== Uncharacterized protein (PF3D7_0828900) in Plasmodium falciparum ==

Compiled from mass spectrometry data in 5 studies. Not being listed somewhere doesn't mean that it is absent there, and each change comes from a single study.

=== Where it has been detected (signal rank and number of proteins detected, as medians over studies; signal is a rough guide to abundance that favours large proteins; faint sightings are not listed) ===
- stage V gametocytes — rank 670 of 2300 (1 study)
- asexual blood stage (Plasmodium falciparum with Homo sapiens) — rank 1200 of 5900 (1 study)
- gametocytes — rank 1800 of 4300 (1 study)
- cultured cells — rank 1700 of 3800 (2 studies, 1100 to 2400)
- cultured cells (Plasmodium falciparum with Homo sapiens) — rank 1700 of 2500 (1 study)

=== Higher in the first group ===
- asexual blood-stage Plasmodium falciparum 3D7 RBX1-HA DiCre parasites | rapamycin-induced RBX1 knockout vs DMSO, harvested at 44 h | 1.6× (n=5)

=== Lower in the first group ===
- Plasmodium falciparum gametocytes in cultured human red blood cells | GD1 knockout vs wild type, day 3 | 1.6× (n=5)